At1g30700 Berberine bridge enzyme-like 8 in Arabidopsis thaliana [Q9SA85]

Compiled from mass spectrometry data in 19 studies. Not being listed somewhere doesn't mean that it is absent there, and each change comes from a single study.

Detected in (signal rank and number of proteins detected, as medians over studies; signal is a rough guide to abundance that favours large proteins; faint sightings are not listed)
- root: #710 of 6600 (5 studies, 300 to 1800)
- seedling: #2000 of 5000 (5 studies, 1900 to 4200)
- seed: #2600 of 7800 (1 study)

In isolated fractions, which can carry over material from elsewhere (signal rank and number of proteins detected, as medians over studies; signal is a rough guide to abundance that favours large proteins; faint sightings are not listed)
- leaf apoplast, apoplastic fluid (Arabidopsis thaliana with Albugo candida): #460 of 2000 (1 study)
- root, plasma membrane: #1100 of 4800 (1 study)

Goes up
- Albugo candida Nc2 infection (10 days) vs uninfected — apoplastic fluid from leaves of Arabidopsis thaliana — 12-fold (n=3)
- 300 mM mannitol vs control, 24 h — roots of Arabidopsis thaliana Col-0 seedlings — 1.8-fold (n=4)
- cold acclimation vs non-acclimated — apoplastic cell wall-associated proteins extracted with CaCl2 from rosettes of Arabidopsis thaliana accession Col-0 — 2.5-fold (n=4)
- Cvi-0 vs Col-0, imbibed seeds, monosomal fraction — seeds of Arabidopsis thaliana accession Cvi-0 vs seeds of Arabidopsis thaliana accession Col-0 — 8.3-fold (n=3)
- Cvi-0 vs Col-0, imbibed seeds, polysomal fraction — seeds of Arabidopsis thaliana accession Cvi-0 vs seeds of Arabidopsis thaliana accession Col-0 — 3-fold (n=3)
- var1-1 mutant vs wild type, under cold stress at 12 °C — whole Arabidopsis thaliana plants — 2.3-fold (n=3)
- 100 mM NaCl vs no added NaCl — culture medium of Arabidopsis thaliana seedlings co-cultivated with Trichoderma harzianum CBS 226.95 in liquid PNM medium — 23-fold (n=3)
- carbon starvation vs control with carbon — Arabidopsis thaliana Col-0 plants — 3.9-fold (n=4)
- nitrogen starvation vs control with nitrogen — Arabidopsis thaliana Col-0 plants — 2.1-fold (n=4)
- carbon starvation vs control with carbon, in atg5 knockout — Arabidopsis thaliana plants — 8.3-fold (n=4)
- nitrogen starvation vs control with nitrogen, in atg5 knockout — Arabidopsis thaliana plants — 4.9-fold (n=4); this study has 2 more such comparisons

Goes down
- 10 mM KNO3 vs 1 mM KNO3, in Col-0 wild type — roots of 11-day-old Arabidopsis thaliana seedlings — 1.5-fold (n=4)
- 10 mM KNO3 vs 1 mM KNO3, in anac mutant — roots of 11-day-old Arabidopsis thaliana seedlings — 2.4-fold (n=3)

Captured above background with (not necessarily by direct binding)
- AHA-labelled click enrichment vs no-AHA control — click-enriched newly synthesized proteins from Arabidopsis thaliana seedlings — 3.4-fold (n=4)